== TG 16:1_18:1_20:4 ==

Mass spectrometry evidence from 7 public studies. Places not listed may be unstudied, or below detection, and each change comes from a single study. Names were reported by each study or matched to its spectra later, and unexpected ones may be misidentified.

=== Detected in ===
- subcutaneous adipose tissue (Homo sapiens): 1 study
- visceral adipose tissue (Homo sapiens): 1 study
- bone (Homo sapiens): 1 study
- A375 cells (Homo sapiens): 1 study
- HCT116 spheroids (Homo sapiens): 1 study
- HT-29 spheroids (Homo sapiens): 1 study
- MIA PaCa-2 cells (Homo sapiens): 1 study
- white adipose tissue (Homo sapiens): 1 study

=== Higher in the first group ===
- cerulenin (IC50, 48 h) vs control [human HCT 116 colorectal cancer spheroids]: 1.5-fold (n=5)
- 3 days after induction of differentiation vs preadipocytes [primary human subcutaneous white preadipocytes expanded in culture and differentiated into adipocytes]: 3.8-fold (n=3)
- obese vs lean, subcutaneous depot [subcutaneous white adipose tissue pools from humans]: 2.8-fold (n=3)
- obese vs lean, visceral depot [visceral white adipose tissue pools from humans]: 1.9-fold (n=3)